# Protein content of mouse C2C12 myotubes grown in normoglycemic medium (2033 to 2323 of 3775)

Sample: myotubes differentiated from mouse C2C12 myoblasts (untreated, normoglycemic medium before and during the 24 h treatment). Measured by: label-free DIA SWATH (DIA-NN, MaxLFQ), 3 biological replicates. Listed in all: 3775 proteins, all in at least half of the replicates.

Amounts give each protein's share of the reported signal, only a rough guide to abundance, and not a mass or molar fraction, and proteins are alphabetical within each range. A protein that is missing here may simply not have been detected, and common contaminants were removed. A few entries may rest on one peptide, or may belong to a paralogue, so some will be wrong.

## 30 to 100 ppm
Abl interactor 1 (Abi1); Active breakpoint cluster region-related protein (Abr); Isobutyryl-CoA dehydrogenase, mitochondrial (Acad8); Fatty acid CoA ligase Acsl3 (Acsl3); Adiponectin (Adipoq); 2-aminoethanethiol dioxygenase (Ado); Activator of 90 kDa heat shock protein ATPase homolog 2 (Ahsa2); Androgen-induced gene 1 protein (Aig1); Adenylate kinase 4, mitochondrial (Ak4); Aflatoxin B1 aldehyde reductase member 2 (Akr7a2); RAC-beta serine/threonine-protein kinase (Akt2); Ankyrin repeat domain-containing protein 2 (Ankrd2); AP-3 complex subunit mu-1 (Ap3m1); AP-3 complex subunit sigma-1 (Ap3s1); DCC-interacting protein 13-alpha (Appl1); ADP-ribosylation factor 5 (Arf5); ADP-ribosylation factor GTPase-activating protein 1 (Arfgap1); ADP-ribosylation factor GTPase-activating protein 3 (Arfgap3); Rho guanine nucleotide exchange factor 1 (Arhgef1); Armadillo repeat-containing protein 10 (Armc10); Atad3; Autophagy-related protein 2 homolog B (Atg2b); Ubiquitin-like-conjugating enzyme ATG3 (Atg3); Atlastin-3 (Atl3); V-type proton ATPase 116 kDa subunit a 1 (Atp6v0a1); V-type proton ATPase subunit C 1 (Atp6v1c1).
V-type proton ATPase subunit F (Atp6v1f); V-type proton ATPase subunit G 1 (Atp6v1g1); Methylglutaconyl-CoA hydratase, mitochondrial (Auh); Beta-1,4-galactosyltransferase 5 (B4galt5); BAR/IMD domain-containing adapter protein 2 (Baiap2); B-cell receptor-associated protein 31 (Bcap31); 3'(2'),5'-bisphosphate nucleotidase 1 (Bpnt1); Calcium/calmodulin-dependent protein kinase type 1 (Camk1); Cullin-associated NEDD8-dissociated protein 2 (Cand2); Core-binding factor subunit beta (Cbfb); 3-oxoacyl-[acyl-carrier-protein] reductase (Cbr4); CD2 antigen cytoplasmic tail-binding protein 2 (Cd2bp2); Cell division cycle protein 23 homolog (Cdc23); Cell division cycle 5-like protein (Cdc5l); Cadherin-2 (Cdh2); Cyclin-dependent kinase 6 (Cdk6); Cyclin-dependent kinase 9 (Cdk9); Cilia- and flagella-associated protein 20 (Cfap20); Charged multivesicular body protein 3 (Chmp3); Charged multivesicular body protein 5 (Chmp5); Cysteine and histidine-rich domain-containing protein 1 (Chordc1); Calcineurin B homologous protein 1 (Chp1); Methylosome subunit pICln (Clns1a); ATP-dependent Clp protease proteolytic subunit, mitochondrial (Clpp); Cytochrome c oxidase assembly factor 3 homolog, mitochondrial (Coa3); Bifunctional coenzyme A synthase (Coasy).
Collagen alpha-1(IV) chain (Col4a1); COMM domain-containing protein 3 (Commd3); Coatomer subunit gamma-2 (Copg2); Cleavage and polyadenylation specificity factor subunit 3 (Cpsf3); Cryptochrome-1 (Cry1); Casein kinase I isoform alpha (Csnk1a1); Cysteine and glycine-rich protein 3 (Csrp3); Cleavage stimulation factor subunit 1 (Cstf1); Lysosomal protective protein (Ctsa); NADH-cytochrome b5 reductase 1 (Cyb5r1); Aspartate--tRNA ligase, mitochondrial (Dars2); DDB1- and CUL4-associated factor 8 (Dcaf8); N(G),N(G)-dimethylarginine dimethylaminohydrolase 1 (Ddah1); DENN domain-containing protein 4C (Dennd4c); Deoxyguanosine kinase, mitochondrial (Dguok); DnaJ homolog subfamily A member 3, mitochondrial (Dnaja3); DnaJ homolog subfamily C member 7 (Dnajc7); Docking protein 1 (Dok1); Dolichol-phosphate mannosyltransferase subunit 1 (Dpm1); Dynein light chain Tctex-type 1 (Dynlt1); Extracellular matrix protein 1 (Ecm1); Proteasome adapter and scaffold protein ECM29 (Ecpas); Endothelial differentiation-related factor 1 (Edf1); EH domain-binding protein 1-like protein 1 (Ehbp1l1); Eukaryotic translation initiation factor 1 (Eif1); Translation initiation factor eIF2B subunit delta (Eif2b4).
Eukaryotic translation initiation factor 2D (Eif2d); Elongator complex protein 3 (Elp3); ER membrane protein complex subunit 8 (Emc8); Erbin (Erbin); Fatty acid-binding protein, adipocyte (Fabp4); Protein FAM114A2 (Fam114a2); Protein FAM98A (Fam98a); F-box only protein 6 (Fbxo6); Acyl-coenzyme A diphosphatase FITM2 (Fitm2); Peptidyl-prolyl cis-trans isomerase FKBP5 (Fkbp5); Fragile X messenger ribonucleoprotein 1 (Fmr1); Protein farnesyltransferase/geranylgeranyltransferase type-1 subunit alpha (Fnta); Tyrosine-protein kinase FRK (Frk); Alpha-ketoglutarate-dependent dioxygenase FTO (Fto); Elongation factor G, mitochondrial (Gfm1); Cytokine-like nuclear factor N-PAC (Glyr1); Guanine nucleotide-binding protein G(I)/G(S)/G(O) subunit gamma-5 (Gng5); Glucosamine-6-phosphate deaminase 1 (Gnpda1); Golgin subfamily A member 2 (Golga2); Alanine aminotransferase 2 (Gpt2); Protein C10 (Grcc10); Glutathione S-transferase Mu 6 (Gstm6); General transcription factor II-I (Gtf2i); GTP-binding protein 1 (Gtpbp1); Histone H3.2 (H3c2); GDH/6PGL endoplasmic bifunctional protein (H6pd).
Host cell factor 1 (Hcfc1); Protein HEXIM1 (Hexim1); 3-hydroxyisobutyryl-CoA hydrolase, mitochondrial (Hibch); Hydroxymethylglutaryl-CoA synthase, cytoplasmic (Hmgcs1); Heterogeneous nuclear ribonucleoprotein H2 (Hnrnph2); HCLS1-binding protein 3 (Hs1bp3); Heat shock 70 kDa protein 14 (Hspa14); E3 ubiquitin-protein ligase HUWE1 (Huwe1); Protein Red (Ik); Inhibitor of nuclear factor kappa-B kinase-interacting protein (Ikbip); Protein IMPACT (Impact); Iron-sulfur cluster assembly 2 homolog, mitochondrial (Isca2); IST1 homolog (Ist1); Integral membrane protein 2B (Itm2b); Intersectin-1 (Itsn1); Junctional sarcoplasmic reticulum protein 1 (Jsrp1); Kinesin-like protein KIF2A (Kif2a); Kinesin-like protein KIF3A (Kif3a); Kinesin light chain 2 (Klc2); Keratin, type I cytoskeletal 19 (Krt19); Ragulator complex protein LAMTOR2 (Lamtor2); DNA ligase 1 (Lig1); Lipase maturation factor 2 (Lmf2); E3 ubiquitin-protein ligase LRSAM1 (Lrsam1); Membrane-associated guanylate kinase, WW and PDZ domain-containing protein 3 (Magi3); Dolichyl-diphosphooligosaccharide--protein glycosyltransferase subunit MAGT1 (Magt1).
Microtubule-associated protein 6 (Map6); MAP7 domain-containing protein 1 (Map7d1); Mitogen-activated protein kinase 14 (Mapk14); NAD-dependent malic enzyme, mitochondrial (Me2); Methionine aminopeptidase 2 (Metap2); Microsomal glutathione S-transferase 1 (Mgst1); ER membrane protein complex subunit 5 (Mmgt1); Methylmalonyl-CoA mutase, mitochondrial (Mmut); Myeloid cell nuclear differentiation antigen-like protein (Mndal); Mitochondrial pyruvate carrier 2 (Mpc2); Mannose-P-dolichol utilization defect 1 protein (Mpdu1); Small ribosomal subunit protein bS1m (Mrps28); Cytochrome b (Mt-Cyb); Metastasis-associated protein MTA1 (Mta1); Metastasis-associated protein MTA2 (Mta2); NADH-ubiquinone oxidoreductase chain 5 (Mtnd5); Myosin-7 (Myh7); Myosin light chain 6B (Myl6b); Unconventional myosin-Ie (Myo1e); N-acetyl-D-glucosamine kinase (Nagk); RNA cytidine acetyltransferase (Nat10); Nck-associated protein 1 (Nckap1); BOS complex subunit NCLN (Ncln); NADH dehydrogenase [ubiquinone] 1 beta subcomplex subunit 7 (Ndufb7); Adaptin ear-binding coat-associated protein 2 (Necap2); Nuclear factor 1 C-type (Nfic).
H/ACA ribonucleoprotein complex subunit 2 (Nhp2); Nidogen-1 (Nid1); Deaminated glutathione amidase (Nit1); Omega-amidase NIT2 (Nit2); NF-kappa-B inhibitor-interacting Ras-like protein 2 (Nkiras2); NmrA-like family domain-containing protein 1 (Nmral1); Death domain-containing membrane protein NRADD (Nradd); Nurim (Nrm); RNA cytosine C(5)-methyltransferase NSUN2 (Nsun2); 7-methylguanosine phosphate-specific 5'-nucleotidase (Nt5c3b); Cytosolic Fe-S cluster assembly factor NUBP2 (Nubp2); NudC domain-containing protein 1 (Nudcd1); Nuclear pore complex protein Nup160 (Nup160); Nuclear pore complex protein Nup214 (Nup214); Nucleoporin Nup37 (Nup37); Nuclear pore complex protein Nup50 (Nup50); Nucleoporin p58/p45 (Nup58); Nuclear pore glycoprotein p62 (Nup62); Dynamin-like GTPase OPA1, mitochondrial (Opa1); Prolyl 3-hydroxylase 1 (P3h1); Protein kinase C and casein kinase II substrate protein 3 (Pacsin3); Serine/threonine-protein kinase PAK 3 (Pak3); Poly(A)-specific ribonuclease PARN (Parn); Protein mono-ADP-ribosyltransferase PARP9 (Parp9); Pre-B-cell leukemia transcription factor-interacting protein 1 (Pbxip1); Propionyl-CoA carboxylase beta chain, mitochondrial (Pccb).
[Pyruvate dehydrogenase (acetyl-transferring)] kinase isozyme 3, mitochondrial (Pdk3); Peroxisomal trans-2-enoyl-CoA reductase (Pecr); Proline-, glutamic acid- and leucine-rich protein 1 (Pelp1); Serine/threonine-protein phosphatase PGAM5, mitochondrial (Pgam5); Pleckstrin homology-like domain family B member 2 (Phldb2); Phosphatidylinositol transfer protein beta isoform (Pitpnb); Group 10 secretory phospholipase A2 (Pla2g10); Pinin (Pnn); Peptidyl-prolyl cis-trans isomerase H (Ppih); Palmitoyl-protein thioesterase 1 (Ppt1); U4/U6 small nuclear ribonucleoprotein Prp4 (Prpf4); Pre-mRNA-processing factor 6 (Prpf6); Ribose-phosphate pyrophosphokinase 1 (Prps1); Protein PRRC2C (Prrc2c); Proline-serine-threonine phosphatase-interacting protein 2 (Pstpip2); Prostaglandin E synthase 2 (Ptges2); Focal adhesion kinase 1 (Ptk2); Inactive tyrosine-protein kinase 7 (Ptk7); Prothymosin alpha (Ptma); Tyrosine-protein phosphatase non-receptor type 1 (Ptpn1); Peroxidasin homolog (Pxdn); Pyrroline-5-carboxylate reductase 3 (Pycr3); Rab11 family-interacting protein 5 (Rab11fip5); Ras-related protein Rab-30 (Rab30); Rab3 GTPase-activating protein catalytic subunit (Rab3gap1); Ras-related protein Rab-9A (Rab9a).
Rab-like protein 6 (Rabl6); UV excision repair protein RAD23 homolog A (Rad23a); E3 SUMO-protein ligase RanBP2 (Ranbp2); Ras-related protein Rap-1A (Rap1a); Ras-related protein Rap-1b (Rap1b); Splicing factor 45 (Rbm17); Retinol dehydrogenase 11 (Rdh11); Receptor expression-enhancing protein 5 (Reep5); GTP-binding protein REM 1 (Rem1); Mitochondrial Rho GTPase 1 (Rhot1); E3 ubiquitin-protein ligase RNF126 (Rnf126); E3 ubiquitin-protein ligase RNF14 (Rnf14); Aminopeptidase B (Rnpep); Replication protein A 70 kDa DNA-binding subunit (Rpa1); Large ribosomal subunit protein uL30-like 1 (Rpl7l1); Ribonuclease P protein subunit p30 (Rpp30); Ras-related protein R-Ras2 (Rras2); Ribosomal L1 domain-containing protein 1 (Rsl1d1); Spliceosome associated factor 3, U4/U6 recycling protein (Sart3); Sec1 family domain-containing protein 1 (Scfd1); Secernin-1 (Scrn1); Protein transport protein Sec24A (Sec24a); Endophilin-B2 (Sh3glb2); SH3 and PX domain-containing protein 2B (Sh3pxd2b); Slc9a3r1; Stromal membrane-associated protein 1 (Smap1).
Stromal membrane-associated protein 2 (Smap2); Synaptosomal-associated protein 23 (Snap23); Synaptosomal-associated protein 47 (Snap47); SNARE-associated protein Snapin (Snapin); U4/U6.U5 small nuclear ribonucleoprotein 27 kDa protein (Snrnp27); Beta-1-syntrophin (Sntb1); Sorting nexin-32 (Snx32); Sterol O-acyltransferase 1 (Soat1); Protein SON (Son); Spermatogenesis-associated protein 1 (Spata1); Signal peptidase complex subunit 2 (Spcs2); Cytospin-A (Specc1l); Splicing regulatory glutamine/lysine-rich protein 1 (Srek1); Signal transducing adapter molecule 1 (Stam); Double-stranded RNA-binding protein Staufen homolog 1 (Stau1); Syntaxin-7 (Stx7); Supervillin (Svil); Syncoilin (Sync); Synaptophysin-like protein 1 (Sypl1); Translational activator of cytochrome c oxidase 1 (Taco1); Serine/threonine-protein kinase TAO1 (Taok1); Antigen peptide transporter 1 (Tap1); TBC1 domain family member 15 (Tbc1d15); Tubulin-specific chaperone D (Tbcd); Transducin beta-like protein 2 (Tbl2); Testin (Tes).
Transferrin receptor protein 1 (Tfrc); Mitochondrial import inner membrane translocase subunit Tim8 B (Timm8b); Mitochondrial import inner membrane translocase subunit Tim9 (Timm9); Transmembrane 9 superfamily member 1 (Tm9sf1); Transmembrane protein 14C (Tmem14c); Transmembrane protein 263 (Tmem263); Mitochondrial import receptor subunit TOM22 homolog (Tomm22); Mitochondrial import receptor subunit TOM40 homolog (Tomm40); Mitochondrial import receptor subunit TOM5 homolog (Tomm5); Torsin-1B (Tor1b); EKC/KEOPS complex subunit Tprkb (Tprkb); Trafficking protein particle complex subunit 5 (Trappc5); Translin-associated protein X (Tsnax); Tetratricopeptide repeat protein 1 (Ttc1); Ubiquitin-conjugating enzyme E2 H (Ube2h); Ubiquitin-like domain-containing CTD phosphatase 1 (Ublcp1); Ubiquilin-2 (Ubqln2); Ubiquitin recognition factor in ER-associated degradation protein 1 (Ufd1); UDP-glucuronosyltransferase 1A6 (Ugt1a6); Ubiquitin carboxyl-terminal hydrolase 4 (Usp4); Ubiquitin carboxyl-terminal hydrolase 7 (Usp7); Vitamin K epoxide reductase complex subunit 1 (Vkorc1); WD repeat-containing protein 18 (Wdr18); tRNA (guanine-N(7)-)-methyltransferase non-catalytic subunit WDR4 (Wdr4); Methylosome protein WDR77 (Wdr77); WD repeat-containing protein 82 (Wdr82).
WD repeat domain phosphoinositide-interacting protein 2 (Wipi2); Exportin-5 (Xpo5); X-ray repair cross-complementing protein 6 (Xrcc6); Zadh2; Zinc finger CCCH-type antiviral protein 1 (Zc3hav1).